XP_020944640.1 beta-1-syntrophin in Sus scrofa

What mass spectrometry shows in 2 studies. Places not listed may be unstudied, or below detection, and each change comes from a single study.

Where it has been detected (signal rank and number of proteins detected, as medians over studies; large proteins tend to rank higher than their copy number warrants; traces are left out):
  biceps femoris muscle [#480 of 910 (1 study)]
  triceps brachii muscle [#590 of 950 (1 study)]
  skeletal muscle (thigh) [#970 of 1700 (1 study)]
  skeletal muscle [#1000 of 1800 (2 studies, 830 to 1200)]
  skeletal muscle (upper arm) [#970 of 1600 (1 study)]

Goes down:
  DMD exon 52 deletion vs wild type, younger than 1 week — skeletal muscle of domestic pigs — quantified only in WT <1 week (n=4)
  DMD exon 52 deletion vs wild type, 4 months old — skeletal muscle of domestic pigs — quantified only in WT 4 months (n=4)